COLEC11, Collectin-11, Homo sapiens

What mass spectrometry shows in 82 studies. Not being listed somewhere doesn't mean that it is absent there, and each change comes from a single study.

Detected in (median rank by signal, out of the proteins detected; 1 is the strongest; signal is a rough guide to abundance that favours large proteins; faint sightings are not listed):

surgical drain fluid; no. 420 of 1700 (1 study)
blood plasma; no. 270 of 520 (22 studies, middle half 240 to 300)
blood serum; no. 290 of 520 (6 studies, 170 to 740)
follicular fluid; no. 430 of 980 (1 study)
SK-N-BE(2)-C cells; no. 1400 of 4700 (1 study)
drain fluid; no. 760 of 1100 (1 study)
amniotic fluid; no. 1200 of 1800 (1 study)
SK-N-BE(2) cells; no. 2300 of 6600 (2 studies, 1400 to 3300)
BE(2)-C cells; no. 3000 of 7400 (1 study)
neuroblastoma cells; no. 2200 of 3800 (1 study)
SH-SY5Y cells; no. 3200 of 7500 (9 studies, middle half 2600 to 4700)
liver spheroids; no. 3000 of 5900 (1 study)
blood; no. 2400 of 3400 (1 study)
aortic valve; no. 2500 of 3800 (1 study)
K562 cells; no. 3600 of 7000 (3 studies, 3500 to 3600)
liver; no. 3500 of 5600 (5 studies, 3200 to 4800)
lentoid bodies; no. 4400 of 8700 (1 study)
ovarian tumor; no. 3900 of 6400 (1 study)
SK-N-BE(2) cells (Homo sapiens with Human alphaherpesvirus 3); no. 3900 of 5600 (1 study)
pancreatic tumor; no. 4900 of 8200 (2 studies, 4000 to 5800)

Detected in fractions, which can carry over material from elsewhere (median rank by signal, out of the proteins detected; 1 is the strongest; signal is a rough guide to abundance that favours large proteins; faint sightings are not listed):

iPSC-derived cardiomyocytes, culture medium; no. 84 of 1500 (1 study)
blood plasma, extracellular vesicles; no. 120 of 1200 (4 studies, 69 to 220)
bone marrow, extracellular vesicles; no. 110 of 950 (1 study)
blood plasma, depleted of abundant proteins; no. 160 of 1000 (12 studies, middle half 120 to 190)
blood serum, depleted of abundant proteins; no. 240 of 980 (2 studies, 220 to 250)
SK-N-BE(2)-C cells, plasma membrane; no. 1000 of 4900 (1 study)
neuroblastoma xenograft, plasma membrane; no. 1100 of 4500 (1 study)

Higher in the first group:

cerebrospinal fluid from human patients; subarachnoid hemorrhage vs control: 3.1× (n=4)
left ventricular myocardium of adult women; non-peripartum cardiomyopathy vs healthy donors: 1.7× (n=4)
human SH-SY5Y neuroblastoma cells; FT671 vs DMSO, undifferentiated: quantified only in Undiff FT671 (n=3)
tissue-engineered human veins; reconditioning with whole blood vs decellularized: 4.8× (n=15)

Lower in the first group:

adrenal gland tissue from children; adrenocortical tumour vs normal adrenal tissue: 3.2× (n=32)
albumin-depleted amniotic fluid from pregnant women; about 31-33 weeks vs about 20 weeks of gestation: 1.7× (n=7)
blood plasma of women with a live birth after infertility; third trimester vs first trimester, unassisted conception: 2.2× (n=4)
liver tissue from patients with hepatocellular carcinoma; hepatocellular carcinoma tumor vs adjacent non-tumor tissue: 1.7× (n=124)
liver tissue of hepatocellular carcinoma patients; hepatocellular carcinoma tumor vs matched adjacent non-tumor tissue: 2.9× (n=8)
human SH-SY5Y neuroblastoma cells; differentiated vs undifferentiated, wild type: 2.9× (n=3)
human SK-N-BE2 neuroblastoma cells; VZV infection (48 h) vs uninfected: 1.6× (n=12)
postoperative abdominal drain fluid from patients after pancreatic surgery; postoperative leakage vs no leakage, day 3 after surgery: 2× (n=14)

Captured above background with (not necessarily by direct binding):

human cerebrospinal fluid peptides in the flow-through of mixed-mode anion exchange glycopeptide enrichment; nanoparticle set B enrichment vs no nanoparticles: 5.9× (n=2)